== Predicted gene 45808 (Gm45808), Mus musculus [A0A1B0GSH8] ==

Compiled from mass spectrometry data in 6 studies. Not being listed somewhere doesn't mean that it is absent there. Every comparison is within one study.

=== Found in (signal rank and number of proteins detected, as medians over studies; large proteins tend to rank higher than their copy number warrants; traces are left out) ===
- skeletal muscle | no. 2500 of 3700 (1 study)
- heart | no. 3000 of 4900 (2 studies, 2700 to 3300)
- testis | no. 3600 of 5900 (1 study)
- liver | no. 5200 of 7400 (1 study)

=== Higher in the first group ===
- 48 h vs 0 h — mouse embryonic stem cell-derived gastruloids — 2.2-fold (n=3)
- 72 h vs 0 h — mouse embryonic stem cell-derived gastruloids — 2.2-fold (n=3)
- 96 h vs 0 h — mouse embryonic stem cell-derived gastruloids — 2.3-fold (n=3)
- 120 h vs 0 h — mouse embryonic stem cell-derived gastruloids — 2.5-fold (n=3)
- hepatocyte Tsc1 knockout with RagA GTP vs wild type — livers of adult female mice after 24 h fasting — 1.5-fold (n=4)